## ADRM1 ADRM1 26S proteasome ubiquitin receptor in Equus caballus

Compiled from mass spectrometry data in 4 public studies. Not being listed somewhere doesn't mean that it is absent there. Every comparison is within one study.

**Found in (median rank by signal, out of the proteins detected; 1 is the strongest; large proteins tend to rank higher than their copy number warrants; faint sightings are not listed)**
• deep digital flexor tendon — no. 490 of 3900 (1 study)
• superficial digital flexor tendon — no. 560 of 4600 (1 study)
• common digital extensor tendon — no. 530 of 3800 (1 study)
• articular cartilage — no. 970 of 3000 (1 study)
• myofibroblasts — no. 1100 of 3200 (1 study)
• right atrium — no. 2300 of 4800 (1 study)
• left atrium — no. 2400 of 4500 (1 study)
• right ventricle — no. 2500 of 4600 (1 study)
• left ventricle — no. 2500 of 4500 (1 study)